## Proteome of primary human dermal fibroblasts in culture (rows 1–526 of 5790)

Fibroblasts, the cells that build the collagen-rich matrix of the dermis, were grown out of dermal explants from healthy adult skin left over from plastic surgery. They were cultured in medium containing fetal calf serum and EGF and harvested at early passage. The sample is a whole-cell lysate.

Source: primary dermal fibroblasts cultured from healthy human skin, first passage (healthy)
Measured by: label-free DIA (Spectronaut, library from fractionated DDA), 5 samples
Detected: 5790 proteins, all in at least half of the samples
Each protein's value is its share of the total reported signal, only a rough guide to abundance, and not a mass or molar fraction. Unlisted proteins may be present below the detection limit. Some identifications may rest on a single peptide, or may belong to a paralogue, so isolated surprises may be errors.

Gene	Amount (ppm)	Detected in
ACTB	51000	5/5
VIM	46000	5/5
H2AC11/H2AC7/H2AC12/…	31000	5/5
LGALS1	13000	5/5
GAPDH	12000	5/5
H2BC12/H2BC4	11000	5/5
RPS27A	10000	5/5
ANXA5	9300	5/5
PKM	8300	5/5
TUBA1B	6500	5/5
ACTA2	6400	5/5
DIAPH1	6100	5/5
NME2	5300	5/5
CALR	5300	5/5
ANXA2	5100	5/5
PFN1	4300	5/5
PGAM1	3900	5/5
TUBB4B	3800	5/5
SERPINH1	3700	5/5
MIF	3500	5/5
TPM4	3400	5/5
H3C1	3400	5/5
TUBB	3200	5/5
RPL6	3000	5/5
ACTG1	2900	5/5
MYL6	2900	5/5
ENO1	2700	5/5
S100A4	2600	5/5
RPL8	2500	5/5
S100A6	2500	5/5
TUBB3	2500	5/5
PDIA3	2400	5/5
YWHAE	2300	5/5
EEF1A1	2300	5/5
CD59	2300	5/5
PRDX1	2300	5/5
PPIA	2200	5/5
CTSB	2100	5/5
ENO2	2100	5/5
RPSA	2100	5/5
RPS15A	2100	5/5
RPL27A	2000	5/5
ACTN1	2000	5/5
RDX	2000	5/5
HSPA8	1900	5/5
RPL36	1900	5/5
COL6A2	1900	5/5
ANXA6	1800	5/5
MYL12B/MYL12A	1800	5/5
CAV1	1800	5/5
PLD1	1800	5/5
EEF1B2	1800	5/5
S100A10	1800	5/5
MYH9	1700	5/5
RPS5	1700	5/5
SLC25A5	1700	5/5
RPS25	1600	5/5
PRDX4	1600	5/5
RPS18	1600	5/5
MYL3	1600	5/5
FKBP10	1600	5/5
HSP90AB1	1600	5/5
LGALS3	1600	5/5
RPS4Y1	1600	5/5
PDIA6	1600	5/5
RPL13	1600	5/5
LMNA	1500	5/5
CPEB4	1500	5/5
HSPA6	1500	5/5
YWHAZ	1500	5/5
PPIB	1500	5/5
RPL18	1500	5/5
RPS9	1500	5/5
NCL	1400	5/5
CLTC	1400	5/5
THY1	1400	5/5
HNRNPA2B1	1400	5/5
RACK1	1400	5/5
ACTN4	1400	5/5
P4HB	1400	5/5
TMSB10	1300	5/5
RPS12	1300	5/5
ALDOA	1300	5/5
GANAB	1300	5/5
ATP5F1B	1300	5/5
SLC25A4	1300	5/5
ANPEP	1300	5/5
RPS8	1300	5/5
RPS4X	1300	5/5
RPL26	1200	5/5
HNRNPC	1200	5/5
RPL19	1200	5/5
CAVIN1	1200	5/5
WDR1	1200	5/5
TPI1	1200	5/5
EEF2	1200	5/5
PGRMC1	1200	5/5
RPS20	1200	5/5
RPL12	1200	5/5
FLNA	1200	5/5
TMSB4X	1200	5/5
H2AC21	1100	5/5
RPS6	1100	5/5
HSPB1	1100	5/5
MORC3	1100	5/5
EEF1G	1100	5/5
RPS13	1100	5/5
H3-7	1100	5/5
FLNC	1100	5/5
TUBA8	1100	5/5
CD44	1100	5/5
HNRNPH1	1100	5/5
RPS26	1000	5/5
ITGB6	1000	5/5
TBCC	1000	5/5
CAPZA2	1000	5/5
NCOA5	1000	5/5
RPS10-NUDT3	1000	5/5
CAPZB	1000	5/5
SRSF3	1000	5/5
LRRC59	1000	5/5
EEF1D	1000	5/5
FAU	1000	5/5
LDHB	1000	5/5
RPL15	990	5/5
S100A11	960	5/5
MYL9	950	5/5
PRKCSH	950	5/5
RPLP1	950	5/5
CKAP4	940	5/5
RPS3A	930	5/5
RPS16	920	5/5
TUBB6	920	5/5
RPL27	910	5/5
MDH2	910	5/5
PABPC1	910	5/5
VAT1	910	5/5
CLIC1	900	5/5
CANX	890	5/5
RPL18A	890	5/5
RAPH1	890	5/5
HSPA9	880	5/5
PPP2CB	880	5/5
CAPN2	880	5/5
GSTP1	870	5/5
SND1	870	5/5
RPL14	860	5/5
MAPK1IP1L	860	5/5
H1-5	850	5/5
SSR1	850	5/5
RPLP2	850	5/5
RPL4	850	5/5
DDX39B	850	5/5
DES	840	5/5
PTBP1	830	5/5
RPL10A	830	5/5
GDI2	820	5/5
HNRNPA1	820	5/5
ITPRID1	820	5/5
NPM1	810	5/5
H2BC20P/H2BC19P	810	5/5
PSAP	810	5/5
MYH14	800	5/5
RPL10	800	5/5
STMN1	800	5/5
LAMP2	780	5/5
HSPE1	780	5/5
RPS14	780	5/5
PGK1	760	5/5
COPA	750	5/5
H2AC4/H2AC25/H2AC6	750	5/5
RPL7	750	5/5
HMGB3	750	5/5
KPNB1	740	5/5
RPL23	730	5/5
ILF2	730	5/5
PRDX3	730	5/5
NT5E	730	5/5
YBX3	730	5/5
ATP5F1A	720	5/5
DDOST	720	5/5
PTBP2	720	5/5
RPS29	710	5/5
CAPNS1	710	5/5
RPL31	710	5/5
CAD	710	5/5
PTGES3	710	5/5
C3	710	5/5
FN1	700	5/5
HSPA5	700	5/5
CYB5R3	700	5/5
PRDX5	700	5/5
RTN4	700	5/5
XRCC5	690	5/5
RPL13A	690	5/5
RPL28	690	5/5
TKT	690	5/5
RPL24	680	5/5
RCN3	680	5/5
RAB1A	680	5/5
RHOA	680	5/5
SFPQ	670	5/5
NQO1	670	5/5
PDLIM1	670	5/5
GSTO1	670	5/5
HSP90B1	660	5/5
RPL5	660	5/5
RPL32	660	5/5
CCT3	650	5/5
SSR4	650	5/5
EIF5A	650	5/5
HMGB1	650	5/5
P4HA1	650	5/5
ACTA1	650	5/5
RPS2	640	5/5
PLEC	630	5/5
FKBP1A	630	5/5
VAPA	630	5/5
RPLP0	630	5/5
CDC42	630	5/5
ARPC3	620	5/5
RPL9	620	5/5
ARHGDIA	620	5/5
DDX5	620	5/5
PHB1	600	5/5
PEDS1-UBE2V1	600	5/5
LDHA	600	5/5
PSMB1	600	5/5
ARF4	590	5/5
CD63	590	5/5
RPL29	590	5/5
GSN	590	5/5
FLNB	590	5/5
NAP1L4	590	5/5
RPS17	590	5/5
GLO1	580	5/5
UBE2D3	580	5/5
EHD2	580	5/5
TUBB8	580	5/5
SEC31A	570	5/5
ODF2	570	4/5
TXN	560	5/5
TMEM63A	560	5/5
SP100	560	5/5
COL6A1	560	5/5
TXNDC5	560	5/5
TLN1	560	5/5
RAC1	550	5/5
AKR1C1	550	5/5
RPN1	550	5/5
RAN	540	5/5
RPL34	540	5/5
RANBP1	540	5/5
ERP29	540	5/5
CCT8	540	5/5
ARPC4	530	5/5
RPS10	530	5/5
MAP1LC3B2/MAP1LC3B	530	5/5
TGFBI	530	5/5
DYNLL1	530	5/5
HNRNPD	530	5/5
RPL3	530	5/5
RPL7A	520	5/5
HNRNPK	520	5/5
HADHB	520	5/5
RPS11	520	5/5
SET	510	5/5
RPS27L	510	5/5
HLA-C	510	5/5
ITGB1	510	5/5
TPT1	510	5/5
ERH	500	5/5
RPS19	500	5/5
COX5A	500	5/5
CILK1	500	5/5
VDAC1	500	5/5
TPM1	500	5/5
RPS24	500	5/5
CTSL	490	5/5
ANXA1	490	5/5
DPYSL3	490	5/5
RPL11	480	5/5
NACA	480	5/5
ATP5MG	480	5/5
TPM2	480	5/5
COX4I1	480	5/5
RPS23	480	5/5
RCN1	480	5/5
A2M	480	5/5
MVP	470	5/5
H2AZ1/H2AZ2	470	5/5
XRCC6	470	5/5
RPL36A	470	5/5
MYDGF	470	5/5
YWHAQ	470	5/5
FTH1	470	5/5
HNRNPU	470	5/5
ATP5MF-PTCD1	460	5/5
UBA1	460	5/5
FKBP9	460	5/5
UBE2L3	460	5/5
TSPO	460	5/5
KHSRP	460	5/5
AHCY	460	5/5
SRSF7	460	5/5
TPM3	460	5/5
CTSD	460	5/5
EHD1	450	5/5
CRYAB	450	5/5
DPYSL2	450	5/5
H4C1	450	5/5
SKP1	450	5/5
PSMC1	450	5/5
RNH1	440	5/5
ATP5PD	440	5/5
GIMAP7	440	5/5
RBM3	440	5/5
SEC24D	440	5/5
SNRPGP15/SNRPG	440	5/5
COTL1	430	5/5
CS	430	5/5
SSR3	420	5/5
ZMIZ1	420	5/5
UGDH	420	5/5
TAGLN2	420	5/5
DDAH1	420	5/5
ACTR3	420	5/5
PSME1	420	5/5
MAPK1	420	5/5
EIF4A1	410	5/5
LMAN2	410	5/5
ETFB	410	5/5
ACTR2	410	5/5
RPL22	410	5/5
MT-CO2	410	5/5
HDGFL2	400	5/5
PPP1CA	400	5/5
MSN	400	5/5
DDX1	400	5/5
CSTB	400	5/5
TUBA1C	400	5/5
MRRF	390	5/5
ST13	390	5/5
RRP36	390	5/5
IQGAP2	390	5/5
NUTF2	390	5/5
FUS	390	5/5
HSP90AA1	390	5/5
ZYX	390	5/5
IQGAP1	390	5/5
TUBB2A	390	5/5
SNRPD2	390	5/5
ARL6IP5	390	5/5
OAT	380	5/5
UBE2I	380	5/5
FKBP2	380	5/5
CALU	380	5/5
PDLIM7	380	5/5
COPG1	380	5/5
FSCN1	380	5/5
RPS7	380	5/5
VCP	380	5/5
RBMX	380	5/5
ABCB6	380	5/5
CLNS1A	380	5/5
HLA-A	370	5/5
VMA21	370	5/5
PGRMC2	370	5/5
IPO5	370	5/5
GRN	370	5/5
SEPTIN7	370	5/5
COX6B1	370	5/5
PDCD6IP	370	5/5
DCTN2	370	5/5
G3BP1	360	5/5
COPB2	360	5/5
PGD	360	5/5
HNRNPA3	360	5/5
HSPA1A/HSPA1B	360	5/5
ACLY	360	5/5
LMAN1	360	5/5
UBE2K	360	5/5
NEDD8	360	5/5
LRP1	360	5/5
CCT7	360	5/5
RPS28	360	5/5
ERO1A	350	5/5
SAR1A	350	5/5
SEPTIN2	350	5/5
DEK	350	5/5
FUBP1	350	5/5
CLTA	350	5/5
STT3A	350	5/5
GARS1	350	5/5
COX5B	350	5/5
GLRX3	350	5/5
TMEM109	350	5/5
SLC25A3	350	5/5
TRAPPC12	340	5/5
H1-4	340	5/5
PARK7	340	5/5
UBQLN1	340	5/5
SH3BGRL	340	5/5
RAB11B	340	5/5
PROS1	340	5/5
GDI1	340	5/5
PAK1	340	5/5
NNMT	340	5/5
TMOD3	340	5/5
SERPINB6	340	5/5
YKT6	340	5/5
DBN1	340	5/5
ANXA13	340	5/5
PPP2R1A	340	5/5
RPS27	340	5/5
DAD1	340	5/5
PSMB2	340	5/5
MAP1B	330	5/5
HM13	330	5/5
SRM	330	5/5
SH3BGRL3	330	5/5
C2CD3	330	5/5
KCTD15	330	5/5
CFL2	330	5/5
RPL21	330	5/5
SHMT2	330	5/5
ARCN1	330	5/5
GMPS	330	5/5
ARPC1B	330	5/5
S100A13	330	5/5
SEC61G	330	5/5
HSP90AB2P	330	5/5
COL6A3	330	5/5
GNB2	320	5/5
MAT2A	320	5/5
TYRP1	320	5/5
SAR1B	320	5/5
CCT6A	320	5/5
TBCA	320	5/5
SUB1	320	5/5
PDIA4	320	5/5
CYB5B	320	5/5
GPX8	320	5/5
SOD1	320	5/5
ACADVL	320	5/5
CACYBP	320	5/5
POTEI	320	5/5
PPA1	320	5/5
APEX1	310	5/5
RPL35A	310	5/5
BSG	310	5/5
EIF3D	310	5/5
EIF3K	310	5/5
GMPPB	310	5/5
PCNA	300	5/5
VCL	300	5/5
HNRNPDL	300	5/5
SYNCRIP	300	5/5
RER1	300	5/5
PSMA4	300	5/5
CNN2	300	5/5
CBR1	300	5/5
DBI	300	5/5
TUBA3C	300	5/5
SRSF1	300	5/5
ATIC	300	5/5
ZFHX3	300	5/5
VDAC2	300	5/5
PRDX6	300	5/5
LAMP1	300	5/5
NUDT21	300	5/5
SCP2	300	5/5
ACOT7	290	5/5
MATR3	290	5/5
TCP1	290	5/5
ANXA11	290	5/5
CUTA	290	5/5
LSM3	290	5/5
SNRPE	290	5/5
CDC37	290	5/5
TXNDC12	290	5/5
CRTAP	290	5/5
TMEM43	290	5/5
HEXB	290	5/5
ADSS2	290	5/5
RPL35	280	5/5
CTTN	280	5/5
ANP32B	280	5/5
GLUD1	280	5/5
CYCS	280	5/5
CLIC4	280	5/5
SRP9	280	5/5
CAVIN3	280	5/5
OLA1	280	5/5
HMOX1	280	5/5
MAPRE1	280	5/5
IARS1	280	5/5
THBS1	280	5/5
AHNAK	280	5/5
RPS3	280	5/5
TRMT112	280	5/5
DDX17	280	5/5
CTSZ	280	5/5
AARS1	280	5/5
SLC25A6	280	5/5
MT2A	280	5/5
FABP5	270	5/5
HSPD1	270	5/5
COMT	270	5/5
CAND1	270	5/5
CD81	270	5/5
GNAI1	270	5/5
SNRNP200	270	5/5
GPI	270	5/5
ARPC5L	270	5/5
DLST	270	5/5
HADHA	270	5/5
NES	270	5/5
PSMD11	270	5/5
HSPH1	270	5/5
HNRNPAB	270	5/5
PFDN1	270	5/5
SPCS2	270	5/5
RPL17	270	5/5
MACROH2A1	270	5/5
PGLS	270	5/5

Cytoskeletal actins and vimentin lead the list, as is usual for mesenchymal cells, followed by galectin-1, glycolytic enzymes (GAPDH, PKM, ENO1, PGAM1) and S100A4, a common fibroblast marker. The collagen chaperone SERPINH1 (HSP47) ranks high, in line with active collagen synthesis. Smooth-muscle actin ACTA2 is also high, which is common in fibroblasts grown on plastic with serum. The keratins KRT5 and KRT79 rank above S100A4, so some epithelial carry-over or misassigned peptides cannot be excluded.